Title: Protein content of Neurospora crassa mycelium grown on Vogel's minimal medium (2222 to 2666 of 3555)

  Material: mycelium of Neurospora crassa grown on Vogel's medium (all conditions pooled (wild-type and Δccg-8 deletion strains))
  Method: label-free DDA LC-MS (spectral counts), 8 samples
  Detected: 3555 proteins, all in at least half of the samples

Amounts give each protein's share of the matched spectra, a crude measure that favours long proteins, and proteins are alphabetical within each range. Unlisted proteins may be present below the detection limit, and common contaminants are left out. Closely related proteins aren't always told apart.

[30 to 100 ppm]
gene_name,accession,description
80A10.210,Q872F4,Putative RNA polymerase II transcriptional coactivator
acu-17,Q7SF55,"Succinate dehydrogenase assembly factor 3, mitochondrial"
acw-10,V5IRR7,Anchored cell wall protein 10
acw-11,Q7SF37,Anchored cell wall protein 11
acw-5,Q1K686,Anchored cell wall protein 5
anx14,V5INK4,Annexin
apg-3,Q7SDY2,Autophagy-related protein 3
arg-14,Q1K8F6,"Amino-acid acetyltransferase, mitochondrial"
arg-15,Q7S5Y4,Beta-Ala-His dipeptidase
arp-8,Q7SBR8,Actin-related protein 8
B14D6.460,Q8X082,Replication factor C subunit 5
caf-17,Q7RYZ1,"Iron-sulfur cluster assembly factor IBA57 homolog, mitochondrial"
cdc42,U9W2S4,Cell division control protein 42 homolog
ckb-2,Q8TG11,Casein kinase II subunit beta-2
con-10,P10713,Conidiation-specific protein 10
COQ6,Q7SHS8,"Ubiquinone biosynthesis monooxygenase COQ6, mitochondrial"
COQ7,Q7RZB1,"5-demethoxyubiquinone hydroxylase, mitochondrial"
cot-2,P38678,Glucan synthesis regulatory protein
cpr-1,Q7S3X7,Cysteine protease 1
crf8-1,U9W3M5,TBP associated factor
csn-2,Q7SI58,COP9 signalosome complex subunit 2
csn-4,Q7S0P8,COP9 signalosome complex subunit 4
csy,Q7S6N4,Chalcone synthase
dbf2,Q7SFS8,non-specific serine/threonine protein kinase
dre2,Q871G3,Fe-S cluster assembly protein dre2
elp3,Q1K825,Elongator complex protein 3
ff-1,Q7RWZ1,PTAB
gh13-5,Q7SBU9,Alpha-glucosidase
gh18-5,Q7RWD7,chitinase
gh2-1,Q7SFE1,Beta-mannosidase B
gh3-2,Q7SGM9,beta-glucosidase
gh3-6,Q7SG54,beta-glucosidase
gh47-4,Q7S5K7,"alpha-1,2-Mannosidase"
gng-1,Q7RWT0,Guanine nucleotide-binding protein subunit gamma
hir-1,Q7RZI0,Protein hir-1
hpth-1,Q7RVX0,Ubiquitin ligase complex F-box protein GRR1
hym-1,Q1K4S9,Conidiophore development protein hymA
img2,Q7S518,Large ribosomal subunit protein mL49
lpl,O42790,Lysophospholipase
LSM1,Q1K562,U6 snRNA-associated Sm-like protein LSm1
mak-5,Q7RZH4,ATP-dependent RNA helicase mak-5
mcd-4,Q7SAP1,GPI ethanolamine phosphate transferase 1
MED17,Q7SI24,Mediator of RNA polymerase II transcription subunit 17
mia-40,Q7S3S2,Mitochondrial intermembrane space import and assembly protein 40
mig-8,Q7RX22,Pirin
mob-2b,Q7SD46,Protein kinase activator
mob1-1,Q9P601,Probable maintenance of ploidy protein mob1
mrpl12,Q7RYV0,Large ribosomal subunit protein bL12m
mrpl38,Q7SBJ8,Large ribosomal subunit protein uL14m
mrpl44,Q7SGH0,Large ribosomal subunit protein mL53
mrpl49,Q7SGE5,Large ribosomal subunit protein bL21m
mrpl50,Q7S054,Large ribosomal subunit protein bL9m
mrpl51,Q7S300,Large ribosomal subunit protein mL43
mrps12,Q7S9I4,Small ribosomal subunit protein uS12m
mrps18,Q7SGU0,Small ribosomal subunit protein uS11m
msp-1,Q7RX84,Pre-mRNA-splicing factor cwc22
msp-7,Q7SHY8,Pre-mRNA-splicing factor isy1
naf-2,Q1K7A9,Nucleosome assembly factor-2
NCS6,Q7S629,Cytoplasmic tRNA 2-thiolation protein 1
NCU00059,Q7RW40,Pre-rRNA-processing protein RIX1
NCU00088,Q7RYN9,4-nitrophenylphosphatase
NCU00089,U9WGN3,MYND domain-containing protein
NCU00105,Q7RYM3,60S ribosome subunit biogenesis protein NIP7
NCU00109,U9W318,TipA protein
NCU00196,U9W393,Rho GTPase activator
NCU00214,Q7RXL3,DUF788-domain-containing protein
NCU00215,U9W359,N-acetylglucosamine-induced protein 1
NCU00219,Q7RXK8,DUF4045 domain-containing protein
NCU00226,Q7RZY5,MFS transporter
NCU00227,Q7RZY4,Sidoreflexin
NCU00303,Q7RZR1,Smr domain-containing protein
NCU00348,Q7RZL7,Pre-mRNA splicing factor
NCU00360,Q7RZK6,NAD dependent epimerase/dehydratase
NCU00364,Q7RZK2,DUF1749-domain-containing protein
NCU00388,Q7RYS2,Uncharacterized protein
NCU00404,Q7RYQ6,RNA processing factor 1
NCU00417,Q7RYP5,Cell cycle control protein cwf14
NCU00420,U9WH02,Uncharacterized protein
NCU00447,Q7RXZ7,Serine palmitoyltransferase 2
NCU00450,U9W3C8,Sucrose transporter
NCU00451,Q7RXZ3,S-adenosyl-L-methionine-dependent methyltransferase
NCU00521,Q7SCL6,Uncharacterized protein
NCU00537,Q7SDK7,Uncharacterized protein
NCU00556,Q7SF93,RNA binding protein
NCU00571,Q7SF79,Uncharacterized protein
NCU00599,Q7SI52,Mito ribosomal protein S22
NCU00676,Q7SHX7,F1-ATP synthase assembly protein
NCU00693,Q7SHW1,Ribosomal RNA-processing protein 40
NCU00774,Q7SFV5,Uncharacterized protein
NCU00784,Q7SFU6,DUF6314 domain-containing protein
NCU00799,Q7SFT2,Homocysteine S-methyltransferase
NCU00828,Q7SEA6,Peroxisomal membrane protein
NCU00984,V5IPW3,von Willebrand domain-containing protein
NCU01080,Q1K892,Glucanase B
NCU01092,Q1K883,3-oxoacyl-(Acyl-carrier-protein) reductase
NCU01097,Q7S808,Zn(2)-C6 fungal-type domain-containing protein
NCU01104,Q7S806,ATP-dependent RNA helicase
NCU01114,Q1K770,Alpha N-terminal protein methyltransferase 1
NCU01145,V5IM86,Uncharacterized protein
NCU01165,Q1K865,LEM3/CDC50 family protein
NCU01178,V5IMV9,"6-phosphofructo-2-kinase/fructose-2, 6-bisphosphatase"
NCU01203,Q1K839,Ribosomal RNA-processing protein 17
NCU01225,Q1K827,E2 ubiquitin-conjugating enzyme
NCU01297,Q1K7W7,Uncharacterized protein
NCU01302,Q1K7W3,Hydrolase
NCU01307,Q1K7V9,Uncharacterized protein
NCU01319,Q1K7V2,Kelch repeat protein
NCU01341,Q1K7T5,U1 small nuclear ribonucleoprotein C
NCU01343,Q1K7T3,"Succinate dehydrogenase assembly factor 2, mitochondrial"
NCU01362,Q1K6N4,INO80 chromatin remodeling complex
NCU01420,Q1K6M0,Dienelactone hydrolase domain-containing protein
NCU01430,Q7RWH8,DUF2264 domain-containing protein
NCU01444,Q1K4R5,Rheb small monomeric GTPase RhbA
NCU01504,Q1K5K7,Calcineurin binding protein
NCU01521,Q1K5J8,ThiJ/PfpI family protein
NCU01555,Q1K4Y1,Uncharacterized protein
NCU01571,Q1K4W9,Geranylgeranyl transferase type-2 subunit alpha
NCU01595,F5HCE4,DDB1- and CUL4-associated factor 13
NCU01599,F5HHR7,Nif-specific regulatory protein
NCU01703,Q1K5H0,Aldo-keto reductase
NCU01737,F5HG24,Uncharacterized protein
NCU01739,Q1K5S3,Cyclin-dependent protein kinase regulator pho80
NCU01766,V5IN89,Peroxisomal membrane protein PEX14-like KPWE domain-containing protein
NCU01855,Q7SD13,DUF427 domain-containing protein
NCU01907,Q7SH99,Syntaxin 5
NCU01916,Q7SH90,Mitochondrial carrier protein RIM2
NCU01930,Q7SDP3,U6 snRNP-associated protein Lsm7
NCU01970,Q7SE90,DUF718 domain-containing protein
NCU01979,Q7SE81,Catechol dioxygenase
NCU01997,Q7SFN4,ABC transporter
NCU02028,Q1K921,Aromatic ring-opening dioxygenase LigB subunit
NCU02059,Q7SDD9,Endothiapepsin
NCU02078,Q7SEY6,Bromo domain-containing protein
NCU02128,V5IP06,D-arabinitol dehydrogenase
NCU02153,Q7SER3,UBX domain-containing protein 2
NCU02162,Q7SEQ5,SURF1-like protein
NCU02233,Q7S4G1,Glycosyl hydrolase
NCU02256,Q7S5A8,Exosome complex exonuclease Rrp6
NCU02264,V5IKN3,"Prefoldin subunit 3, variant"
NCU02278,Q7S590,FAD-binding FR-type domain-containing protein
NCU02289,Q7RVS7,E2 ubiquitin-conjugating enzyme
NCU02299,Q7S571,NADP-dependent leukotriene B4 12-hydroxydehydrogenase
NCU02403,Q7S4N2,Ubiquinone biosynthesis protein
NCU02405,Q7S479,Signal recognition particle subunit SRP14
NCU02491,Q7SG73,DNAJ domain-containing protein
NCU02497,Q7SG67,DNA polymerase V
NCU02532,V5IP93,NEDD8-activating enzyme E1 catalytic subunit
NCU02550,Q7SHR5,Alpha-galactosidase
NCU02560,Q7SHQ5,Clavaminate synthase-like protein
NCU02565,Q7SHQ0,Protein arginine methyltransferase NDUFAF7
NCU02635,Q7SDH5,Mannan polymerase complexes MNN9 subunit
NCU02661,Q7SH68,DNA-directed RNA polymerase subunit
NCU02681,Q7SH48,Translocation protein
NCU02716,Q7SGD3,Pre-mRNA splicing factor
NCU02748,V5IRI9,rRNA-processing protein utp23
NCU02753,Q7SCY1,WD repeat-containing protein
NCU02793,V5IQQ3,Involucrin repeat protein
NCU02798,Q7SEL4,Dihydroneopterin aldolase/epimerase domain-containing protein
NCU02830,Q7SCI6,ADP-ribosylation factor GTPase-activating protein
NCU02952,Q7SHF2,Mucin-7
NCU02957,V5IRG9,BHLH domain-containing protein
NCU02977,F5HFU8,DUF887 domain-containing protein
NCU03064,V5IQL9,"RSC complex subunit Rsc7, variant"
NCU03073,Q7SDT7,DNA polymerase epsilon subunit D
NCU03086,Q7SDS4,HpcH/HpaI aldolase/citrate lyase family protein
NCU03131,Q7SFW4,FAD dependent oxidoreductase superfamily protein
NCU03137,Q7SDV3,Nuclear elongation and deformation protein 1
NCU03191,Q7SGX8,Rab proteins geranylgeranyltransferase
NCU03211,Q7SGV8,Autophagy protein
NCU03226,Q7SGU3,Y14 protein
NCU03274,V5IR20,Zinc finger C2H2 LYAR-type domain-containing protein
NCU03291,Q7SDW4,Double-strand-break repair protein rad21
NCU03307,Q7SEN7,Tho complex subunit 7
NCU03332,Q1K4P7,3-oxoacyl-(Acyl-carrier-protein) reductase
NCU03341,Q1K527,Exocyst complex component Sec6
NCU03355,Q1K520,Calpain-5
NCU03401,Q7RY10,Prefoldin subunit 4
NCU03480,Q1K508,Transcription initiation factor TFIID subunit 4
NCU03512,Q1K4P4,Regulatory P domain-containing protein
NCU03558,Q1K4W1,Mitochondrial ATP synthase epsilon chain domain-containing protein
NCU03617,Q1K7R5,Haloacid dehalogenase
NCU03622,Q1K7R1,UBA/TS-N domain-containing protein
NCU03651,V5IL35,NADP-dependent malic enzyme
NCU03714,Q1K7Y6,Thioredoxin
NCU03741,Q1K7X2,NAD kinase/ATP NAD kinase
NCU03765,Q7RV16,3'-5' exonuclease/helicase
NCU03850,Q7RW83,Ureidoglycolate hydrolase
NCU03860,Q7RW74,mRNA stability protein
NCU03890,Q7RZD7,Stromal membrane-associated protein
NCU03891,Q7RZD6,Peptide-methionine (R)-S-oxide reductase
NCU03952,Q7RZB5,U3 small nucleolar ribonucleoprotein Mpp10
NCU03986,Q7RXJ6,DNA-directed RNA polymerase subunit
NCU04039,Q7RZH6,GNAT family N-acetyltransferase
NCU04071,P38677,"Carboxy-cis,cis-muconate cyclase"
NCU04116,V5IMQ8,DUF618 domain-containing protein
NCU04117,F5HH04,ATP-dependent permease MDL2
NCU04124,Q1K7M7,Protein CASP
NCU04150,Q7S7U0,Protein MAK16
NCU04196,Q7S7Q5,tRNA (adenine(58)-N(1))-methyltransferase catalytic subunit TRM61
NCU04243,Q1K7J4,U3 small nucleolar ribonucleoprotein protein IMP4
NCU04246,V5ILP1,Aminodeoxychorismate lyase
NCU04268,Q1K7I0,Uncharacterized protein
NCU04272,V5IMT4,ZZ type zinc finger domain-containing protein
NCU04281,Q1K788,WD-repeat protein pop3
NCU04302,Q1K772,Ubiquitin carrier protein UBC2
NCU04309,Q1K724,Phosphoribulokinase/uridine kinase
NCU04339,Q7RX37,Ribokinase
NCU04376,V5INM0,Uncharacterized protein
NCU04428,Q7RZ46,Spindle assembly checkpoint component MAD1
NCU04472,V5INJ9,DEAD/DEAH box helicase
NCU04485,Q7RYC2,Pre-rRNA processing protein Esf1
NCU04493,Q7RYB4,Yeast cell wall synthesis Kre9/Knh1-like N-terminal domain-containing protein
NCU04507,Q7RY56,GPN-loop GTPase
NCU04541,Q7RWG7,SNF7 family protein
NCU04571,Q1K665,Meiotic recombination protein DMC1
NCU04588,Q1K652,Uncharacterized protein
NCU04596,A3RNH5,GCS light chain
NCU04652,Q1K6G3,AP-3 complex subunit delta
NCU04675,Q1K6F0,Uncharacterized protein
NCU04724,Q7S6I0,VHS domain-containing protein
NCU04743,Q7S6G3,Tubulin-tyrosine ligase
NCU04786,Q7S6P9,SNF2 family helicase/ATPase
NCU04800,Q7S6N5,HECT-type E3 ubiquitin transferase
NCU04817,Q7S6L8,Electron transfer protein 1
NCU04905,Q7S3W2,S-adenosyl-L-methionine-dependent methyltransferase
NCU04921,Q7S3U6,DUF1295 domain-containing protein
NCU04948,Q7S3R9,Uncharacterized protein
NCU04963,Q7S3Q4,High-affinity glucose transporter
NCU05005,Q7RWD2,HHE domain-containing protein
NCU05007,Q7RWD0,Spindle poison sensitivity protein Scp3
NCU05067,Q7RXB7,Conserved oligomeric Golgi complex subunit 5
NCU05078,Q7RWK6,protein-L-isoaspartate(D-aspartate) O-methyltransferase
NCU05116,Q1K5M3,Phosphoglycerate mutase
NCU05222,Q7S8I5,CTLH domain-containing protein
NCU05231,Q7S8H7,ER membrane protein complex subunit 4
NCU05232,Q7S8H6,AP complex subunit beta
NCU05251,Q7S892,DNA-directed RNA polymerase subunit
NCU05422,Q7SC32,E3 ubiquitin-protein ligase PEP5
NCU05490,V5ILG8,Uncharacterized protein
NCU05525,Q7S6R4,DUF833 domain-containing protein
NCU05537,Q7S6Q3,Fumarylacetoacetase
NCU05551,Q7S712,Cytochrome oxidase c assembly-domain-containing protein
NCU05553,Q7S710,Uncharacterized protein
NCU05586,V5ILE7,Malate/L-lactate dehydrogenase
NCU05646,Q7S614,Uncharacterized protein
NCU05686,Q7SBQ2,Glycosidase
NCU05807,Q7S5N6,Isochorismatase family protein
NCU05844,Q7S5J9,Uncharacterized protein
NCU05848,Q7S560,Cytochrome P450 monooxygenase
NCU05943,Q7S2D5,Transcription factor BYE1
NCU05999,Q7S2F7,Protein farnesyltransferase subunit beta
NCU06048,V5IMG5,40S ribosomal protein S30
NCU06081,V5IKJ0,Uncharacterized protein
NCU06086,Q7S486,Regulatory protein suaprga1
NCU06107,Q7S5I0,Bola-like protein
NCU06113,Q7S5H5,Ammecr1 family protein
NCU06142,Q7S5E6,Transaldolase
NCU06194,Q7SBH9,MBOAT family protein
NCU06216,Q7SBA7,Nuclear condensin complex subunit 3
NCU06318,Q7SAB3,RNA helicase
NCU06336,Q7S9X0,tRNA (guanine(26)-N(2))-dimethyltransferase
NCU06393,Q7S9F4,AAA+ ATPase domain-containing protein
NCU06554,Q1K8F2,Phosphoserine phosphatase
NCU06592,Q7S9S3,HTH CENPB-type domain-containing protein
NCU06615,Q7S9Q0,CoA-binding domain-containing protein
NCU06617,Q7S9P8,Myosin regulatory light chain cdc4
NCU06674,Q1K6Y6,NPCC-domain-containing protein
NCU06676,V5IPC5,High-temperature-induced dauer-formation protein
NCU06748,Q1K8T7,DUF1783-domain-containing protein
NCU06750,Q7SCC7,Coiled-coil domain-containing protein 25
NCU06790,Q1K8Y4,Peptidyl-tRNA hydrolase
NCU06801,F5HBR2,Kynurenine formamidase
NCU06869,V5IKS7,Cleavage and polyadenylation specificity factor subunit 2
NCU06870,Q7S0A8,Serine palmitoyl CoA transferase subunit LcbA
NCU06908,Q7S3E5,MYND-type domain-containing protein
NCU06966,Q7SAI3,Rhodanese domain-containing protein
NCU06986,V5INW6,DUF221 domain-containing protein
NCU06997,Q7SAF3,Gamma interferon inducible lysosomal thiol reductase
NCU07037,Q7S999,Uncharacterized protein
NCU07041,Q7S995,KRR1 small subunit processome component
NCU07072,Q7S6F1,Galactose-1-phosphate uridylyltransferase
NCU07082,Q7S6E2,aspartate--tRNA ligase
NCU07129,Q7S6C3,Amino-acid permease inda1
NCU07242,Q7RWA4,Short-chain dehydrogenase/oxidoreductase
NCU07287,Q7S980,Uncharacterized protein
NCU07321,Q7SA41,Magnesium-dependent phosphatase
NCU07330,Q7SA33,Transmembrane 9 superfamily member
NCU07345,Q7S171,Uncharacterized protein
NCU07362,Q7S0C1,L-lactate ferricytochrome c oxidoreductase
NCU07393,Q7S1M1,rRNA maturation protein
NCU07403,Q7S1L1,Secretory component protein shr3
NCU07438,Q7SF15,WASP-like protein las17p
NCU07442,Q7SF12,Aldehyde dehydrogenase
NCU07466,Q7SD40,Cystathionine beta-synthase
NCU07568,Q7S1Y5,HMG box domain-containing protein
NCU07587,Q7SBG9,Transcription factor SWI6
NCU07679,Q7S9M2,Structural maintenance of chromosomes protein
NCU07713,V5IN96,DnaJ domain-containing protein
NCU07737,Q7S0V5,Salicylate hydroxylase
NCU07793,Q1K636,Mitochondrial thiamine pyrophosphate carrier 1
NCU07846,U9W2W5,C2H2-type domain-containing protein
NCU07864,Q7SBU5,60S ribosome biogenesis protein Mak11
NCU07886,Q7SB07,SRP9 domain-containing protein
NCU07925,V5IN46,ADP-ribose 1''-phosphate phosphatase
NCU07935,Q7S9Y3,Caffeine-induced death protein Cid2
NCU07937,V5ILX8,Sphingoid long chain base kinase 4
NCU07939,Q7S9X9,Syntaxin
NCU07952,Q7S932,C2H2 type zinc finger domain-containing protein
NCU07956,Q7S929,Pre-rRNA-processing protein PNO1
NCU07972,Q7S913,Translation machinery associated TMA7
NCU08048,Q7SAJ3,"L-2-hydroxyglutarate dehydrogenase, mitochondrial"
NCU08076,Q7SGK8,TPR domain-containing protein
NCU08117,Q7SD09,Cystathionine gamma-synthase
NCU08121,Q7SD05,Ribosome biogenesis regulatory protein
NCU08190,Q7S3P7,Lanthionine synthetase C family protein
NCU08280,Q7S8B3,Squalene monooxygenase
NCU08323,Q7SA65,Bystin
NCU08324,Q7SA64,Protein HGH1 homolog
NCU08354,Q7SGR1,DUF1776-domain-containing protein
NCU08363,Q7SGQ2,Mannose-P-dolichol utilization defect 1 protein homolog
NCU08440,Q1K8N6,N-acetyltransferase domain-containing protein
NCU08761,Q7RWN6,Vacuolar sorting receptor
NCU08779,U9W3Q8,CBM21 domain-containing protein
NCU08794,Q7RWX0,Mitochondrial pyruvate carrier
NCU08821,Q7S8E9,Kelch repeat protein
NCU08827,V5IMP6,SRP54-type proteins GTP-binding domain-containing protein
NCU08869,Q7S795,FHF complex subunit HOOK-interacting protein C-terminal domain-containing protein
NCU08874,Q7S793,Trafficking protein particle complex subunit
NCU08878,Q7S789,TEM1
NCU08904,Q7S0A4,20S-pre-rRNA D-site endonuclease NOB1
NCU08941,Q1K6S1,Calcium-binding mitochondrial carrier protein Aralar2
NCU08968,Q7S7E6,rRNA adenine N(6)-methyltransferase
NCU08990,Q7S2X9,Large ribosomal subunit protein eL39
NCU09001,Q7S2W9,poly(A)-specific ribonuclease
NCU09006,U9W3H6,Ubiquitin-like 1-activating enzyme E1A
NCU09170,Q7S345,non-reducing end alpha-L-arabinofuranosidase
NCU09192,Q1K6E7,CDP-diacylglycerol--inositol 3-phosphatidyltransferase
NCU09210,Q7S3A4,Dyp-type peroxidase
NCU09217,Q1K6C8,Golgi reassembly stacking protein
NCU09219,Q7S3A1,Dopey domain-containing protein
NCU09222,Q7S3A0,Uncharacterized protein
NCU09251,Q7SF59,Uncharacterized protein
NCU09291,Q7S0Q8,Sulfhydryl oxidase
NCU09300,V5IL65,RNA polymerase II subunit A C-terminal domain phosphatase
NCU09317,Q7SDF4,mRNA export factor mex67
NCU09319,V5IPE2,Sister chromatid separation protein
NCU09343,Q7S2P4,DUF829-domain-containing protein
NCU09356,Q7S2N2,Geranylgeranyl pyrophosphate synthetase
NCU09466,Q7SC14,Potassium channel tetramerisation-type BTB domain-containing protein
NCU09469,Q7SC12,EF hand domain-containing protein
NCU09480,Q7SC03,Heme/steroid binding domain-containing protein
NCU09521,Q7S1P4,Glutamate-rich WD repeat-containing protein 1
NCU09535,Q7S059,FAD dependent oxidoreductase domain-containing protein
NCU09540,Q7S2C1,Methyltransferase domain-containing protein
NCU09594,Q7SBY2,serine--tRNA ligase
NCU09643,Q7S279,Phosphatidate cytidylyltransferase
NCU09652,Q7S271,Beta-xylosidase
NCU09673,Q1K6R0,AP-2 complex subunit mu-1
NCU09682,Q7S760,Secreted glycosyl hydrolase
NCU09698,Q7S776,Major facilitator superfamily (MFS) profile domain-containing protein
NCU09702,Q7S2S4,"Endo-beta-1,6-galactanase"
NCU09755,Q7S0W2,Tetraspanin Tsp3
NCU09775,Q7S187,Alpha-L-arabinofuranosidase
NCU09791,Q7S602,"Beta-1,3-exoglucanase"
NCU09813,V5IRJ6,SMT3
NCU09888,Q7S226,Glycosyltransferase family 34 protein
NCU09895,Q7S204,Thioesterase
NCU09914,Q7S142,N-acetyltransferase domain-containing protein
NCU09972,Q7S0L4,Mitochondrial adapter protein MCP1 transmembrane domain-containing protein
NCU10012,Q7S0J4,Uncharacterized protein
NCU10036,Q7S099,Golgi matrix protein
NCU10062,Q7S050,WKF domain-containing protein
NCU10346,V5IN25,SANT domain-containing protein
NCU10476,V5ILC5,F-box domain-containing protein
NCU10518,V5ILB6,General stress response protein Whi2
NCU10529,V5IQC9,Choriogenin Hminor
NCU10618,A7UWQ5,AP complex subunit sigma
NCU10777,A7UX90,GMF family protein
NCU11030,A7UVU5,Cytochrome P450
NCU11186,A7UVV5,NUDIX family hydrolase
NCU11196,A7UVX8,3-hydroxyacyl-CoA dehydrogenase
NCU11251,V5IPW0,"Pre-mRNA splicing factor, variant"
NCU11279,A7UWF6,Glutamyl-tRNA synthetase
NCU11320,A7UWS8,Agmatinase
NCU11368,A7UX34,"5',5'''-P-1,P-4-tetraphosphate phosphorylase 2"
NCU11372,V5IME7,NOT2/NOT3/NOT5 C-terminal domain-containing protein
NCU11427,A7UXH9,CUE domain-containing protein
NCU15835,V5IKI3,Extragenic suppressor of kinetochore protein 1
NCU16347,V5INZ5,Uncharacterized protein
NCU16368,V5IP57,D-serine dehydratase-like domain-containing protein
NCU16651,U9W889,Dihydrofolate reductase
NCU16656,U9W4T9,ARM repeat-containing protein
NCU16676,U9WGV9,Uncharacterized protein
NCU17060,V5IKK9,DRAP deaminase
NCU17258,V5ILP5,Hemerythrin-like domain-containing protein
nmr,P23762,Nitrogen metabolite repression protein nmr
nrc-2,O42626,Serine/threonine-protein kinase nrc-2
nte1,Q7S8J1,Lysophospholipase nte1
nuo-12,P11943,"Acyl carrier protein, mitochondrial"
nuo6.6,Q7RXP8,NADH:ubiquinone oxidoreductase 6.6kD subunit
nuo9.8,Q7S628,NADH dehydrogenase [ubiquinone] 1 alpha subcomplex subunit 1
os-5,V5IQK3,mitogen-activated protein kinase kinase
pam17,Q7SEE1,"Presequence translocated-associated motor subunit pam17, mitochondrial"
par-1,P0C581,PAN2-PAN3 deadenylation complex catalytic subunit pan2
par-2,Q7SDP4,PAN2-PAN3 deadenylation complex subunit pan3
pex14,Q1K602,Peroxisomal membrane protein PEX14
pex2,Q7SEZ3,Peroxisomal biogenesis factor 2
pex26,Q7RZL8,Peroxin-26 Pex26-Penicillium chrysogenum
pmr-1,Q1K905,Calcium-transporting ATPase
ppi-5,Q7RYY4,Peptidyl-prolyl cis-trans isomerase pin4
prp-5,Q7SH33,Pre-mRNA-processing ATP-dependent RNA helicase prp-5
prr-1,Q7S532,pH-response regulator protein palA/prr-1
qcr6,V5IM94,"Cytochrome b-c1 complex subunit 6, mitochondrial"
qcr9,Q7SGT7,"Cytochrome b-c1 complex subunit 9, mitochondrial"
rcf1,Q7S455,"Respiratory supercomplex factor 1, mitochondrial"
rho-3,Q7SI51,Small Rho-type GTPase
rpa-3,A3RNI2,Replication protein A-3
rpc-82,Q8WZW7,DNA-directed RNA polymerase III subunit rpc-3
rrd-2,Q7SEF9,Serine/threonine-protein phosphatase 2A activator 2
rsm18,Q1K8E0,Small ribosomal subunit protein bS18m
rsm19,Q1K8V2,Small ribosomal subunit protein uS19m
rsm26,Q7S2H6,Small ribosomal subunit protein mS42
sec8,Q9HE88,Probable exocyst complex component sec8
slt-11,Q7RUX3,Pre-mRNA-splicing factor slt-11
snf5,Q7RXT7,SWI-SNF complex subunit
stk-1,Q871M9,Serine/threonine-protein kinase bur1
stk-18,Q7S7K6,Histone acetylase complex subunit Paf400
stk-23,Q1K4T2,non-specific serine/threonine protein kinase
stk-38,Q7SBC1,non-specific serine/threonine protein kinase
stk-4,Q7RZD3,Serine/threonine-protein kinase ste20
stk-40,Q7SBQ8,non-specific serine/threonine protein kinase
stk-9,Q7S1L5,non-specific serine/threonine protein kinase
sym-1,Q7SCY7,Protein sym-1
thi-4,U9W4I4,Thiamine-4
thr-5,Q7SGH8,L-allo-threonine aldolase
tim14,Q7RX75,Mitochondrial import inner membrane translocase subunit tim14
tim21,Q7S8S5,Mitochondrial import inner membrane translocase subunit tim21
tim23,U9W395,Mitochondrial import inner membrane translocase subunit tim23
tim8,Q9Y8C0,Mitochondrial import inner membrane translocase subunit tim8
tom22,Q07335,Mitochondrial import receptor subunit tom22
trx,P42115,Thioredoxin
tsn,Q1K6Z0,Recombination hotspot-binding protein
vma-7,Q9Y756,V-type proton ATPase subunit F
wc-2,P78714,White collar 2 protein
yos-9,Q872S3,Protein OS-9 homolog